Proteins in serum-free conditioned medium of human MIA PaCa-2 pancreatic cancer cells expressing a scrambled shRNA

MIA PaCa-2 is a poorly differentiated human pancreatic carcinoma cell line. This line expresses a non-targeting scrambled shRNA and serves as the control for a stable knockdown of the transcription factor MYB. Washed cells were conditioned for 16 hours in serum-free, phenol red-free medium, and the secreted proteins were then recovered by solid-phase extraction.

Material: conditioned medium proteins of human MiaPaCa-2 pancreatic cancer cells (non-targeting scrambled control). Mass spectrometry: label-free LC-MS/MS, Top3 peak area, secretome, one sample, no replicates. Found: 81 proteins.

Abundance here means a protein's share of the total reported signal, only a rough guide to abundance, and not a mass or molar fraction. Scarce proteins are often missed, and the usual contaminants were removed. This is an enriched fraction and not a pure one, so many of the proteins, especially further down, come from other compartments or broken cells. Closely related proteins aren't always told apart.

rank	id	amount (ppm)
1	4507509	210000
2	4885381	66000
3	4503571	42000
4	7669492	33000
5	4507511	31000
6	4826898	30000
7	578818565	29000
8	578831328	26000
9	342187211	24000
10	530381931	20000
11	4503471	19000
12	117189975	18000
13	372466572	18000
14	5031635	18000
15	5729877	18000
16	226529917	16000
17	10835063	16000
18	10863927	14000
19	4758950	14000
20	153792590	12000
21	578826144	11000
22	56699409	11000
23	530384720	11000
24	4505863	9700
25	21464101	9600
26	21735621	9500
27	4504183	9100
28	578831012	8700
29	393715091	8300
30	45935371	7600
31	530416227	7600
32	27436946	7300
33	4505763	7100
34	578827087	7000
35	170763500	7000
36	4502167	7000
37	66392203	6900
38	50845388	6900
39	16507237	6700
40	114155144	6700
41	4506669	6100
42	4502491	6100
43	4507585	6000
44	55956788	5900
45	578817383	5300
46	384475521	4900
47	4757900	4900
48	4505753	4800
49	13491174	4800
50	106775678	4500
51	7657532	4500
52	38455402	4400
53	5031863	4100
54	530400152	4100
55	87196339	3900
56	13325075	3800
57	578823766	3800
58	530423040	3700
59	39777597	3600
60	4557888	3500
61	4505641	3500
62	219555707	3400
63	4758638	3200
64	4503143	3100
65	530421539	3100
66	161702986	2800
67	41399285	2400
68	20070125	2300
69	12025678	2200
70	530381015	2100
71	21361657	2100
72	57242757	1900
73	4503483	1900
74	6598323	1900
75	14165439	1800
76	39725934	1800
77	183227678	1800
78	260099723	1600
79	578815184	1600
80	530394328	1500
81	29788785	1200

Metalloproteinase inhibitor 1 (TIMP1) leads the list by a wide margin, ahead of TIMP2. Other secreted or shed proteins include urokinase-type plasminogen activator, serglycin, amyloid precursor protein, decoy receptor 3 (TNFRSF6B) and collagen VI. Vimentin ranks high, in keeping with the mesenchymal-like phenotype of this line, while many of the intracellular proteins most likely reflect leakage from cells during conditioning. Values are each protein's share of the total measured intensity in the sample, not absolute amounts.